PI 42:6

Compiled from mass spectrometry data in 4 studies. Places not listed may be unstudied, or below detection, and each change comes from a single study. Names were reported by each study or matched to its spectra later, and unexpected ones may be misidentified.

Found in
- BT-549 cells (Homo sapiens): 1 study
- RCC4 cells (Homo sapiens): 1 study
- Neuro2A cells (Mus musculus): 1 study

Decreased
- plasma of adult male C57BL/6 mice fasted for 6 h; 4°C vs room temperature exposure for 6 h, fasted: 1.8-fold (n=20)